Chlamydomonas reinhardtii Uncharacterized protein (CHLRE_10g450450v5)

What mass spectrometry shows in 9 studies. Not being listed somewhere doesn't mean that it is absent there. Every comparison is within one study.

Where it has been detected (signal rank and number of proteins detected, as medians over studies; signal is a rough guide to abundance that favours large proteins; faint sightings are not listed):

  cultured cells; #1600 of 3400 (7 studies, 790 to 3200)

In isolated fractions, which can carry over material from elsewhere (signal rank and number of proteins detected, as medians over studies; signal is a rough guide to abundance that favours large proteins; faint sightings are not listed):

  culture medium; #52 of 450 (1 study)
  cultured cells, cilia; #71 of 820 (1 study)
  cilia; #200 of 1100 (1 study)